Title: ubiH, 2-octaprenyl-6-methoxyphenol hydroxylase, Escherichia coli

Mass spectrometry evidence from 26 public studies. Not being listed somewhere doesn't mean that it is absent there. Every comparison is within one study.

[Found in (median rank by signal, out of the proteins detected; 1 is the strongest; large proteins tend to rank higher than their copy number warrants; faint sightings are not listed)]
• cultured cells (Escherichia coli with Piromyces finnis) [no. 700 of 1600 (1 study)]
• biofilm [no. 1300 of 2100 (2 studies, 1200 to 1400)]
• cultured cells [no. 1300 of 2100 (20 studies, middle half 1000 to 1500)]
• cultured cells (Escherichia coli with Escherichia virus T7) [no. 1500 of 2700 (1 study)]

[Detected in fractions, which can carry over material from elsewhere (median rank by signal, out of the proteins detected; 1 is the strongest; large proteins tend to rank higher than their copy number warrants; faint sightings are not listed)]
• cultured cells, protein aggregates [no. 400 of 2400 (1 study)]

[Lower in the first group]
• argR deletion vs wild type, both in glucose — Escherichia coli BW25113 cells grown in M9 minimal medium — quantified only in WT glucose (n=3)
• glucose plus casamino acids vs glucose only, wild type — Escherichia coli BW25113 cells grown in M9 minimal medium — quantified only in WT glucose (n=3)
• Resc4 expression vs natural metC expression — soluble fraction of E. coli delta metC cells grown in minimal medium to stationary phase — 2.7-fold (n=3)

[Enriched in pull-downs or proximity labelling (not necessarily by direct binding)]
• PL6 probe enrichment vs DMSO — probe-labelled proteins enriched from live Escherichia coli K12 ΔpdxJ cells — 4.1-fold (n=3)
• PL10 probe enrichment vs DMSO — probe-labelled proteins enriched from live Escherichia coli K12 ΔpdxJ cells — 14-fold (n=3)